# R4GLF5 (SAP30 like), Gallus gallus

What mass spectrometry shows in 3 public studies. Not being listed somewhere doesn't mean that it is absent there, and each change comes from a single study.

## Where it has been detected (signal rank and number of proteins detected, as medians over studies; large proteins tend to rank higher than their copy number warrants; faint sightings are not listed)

• bursa of Fabricius (Gallus gallus with Reticuloendotheliosis virus) | #3600 of 5600 (1 study)
• chondrogenic micromass culture | #4100 of 5900 (1 study)

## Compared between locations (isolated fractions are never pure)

• migrasomes (collagen) vs cell body — Gallus gallus embryo cells — 2.5× lower (n=3)
• migrasomes (trypsin) vs cell body — Gallus gallus embryo cells — 2.2× lower (n=2)